**Bacillus subtilis thyA1 (Thymidylate synthase 1) [P0CI79]**

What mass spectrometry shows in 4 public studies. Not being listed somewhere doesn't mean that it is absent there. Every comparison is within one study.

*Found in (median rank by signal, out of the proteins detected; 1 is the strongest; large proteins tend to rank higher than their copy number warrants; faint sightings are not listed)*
  cultured cells	#910 of 1700 (3 studies, 470 to 1400)
  pellicle biofilm	#1200 of 2500 (1 study)

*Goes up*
  Bacillus subtilis 168 cells grown in LB | ymcA deletion vs (p)ppGpp0 parent, late exponential phase | 2x (n=4)

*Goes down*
  Bacillus subtilis PY79 wild-type cells | 3% ethanol (60 min) vs untreated | 1.5x (n=3)
  Bacillus subtilis PY79 cells with clean deletion of rsbRA-rsbS and all other stressosome components | 3% ethanol (60 min) vs untreated, in stressosome deletion strain | 1.6x (n=3)
  Bacillus subtilis PY79 cells with stop codons in rsbRA and rsbS and deletion of other stressosome components | 3% ethanol (60 min) vs untreated, in rsbRA/rsbS stop-codon strain | 1.6x (n=3)
  pellicle biofilm of Bacillus subtilis NCIB 3610 | 32 h vs 8 h of biofilm growth | 1.5x (n=3)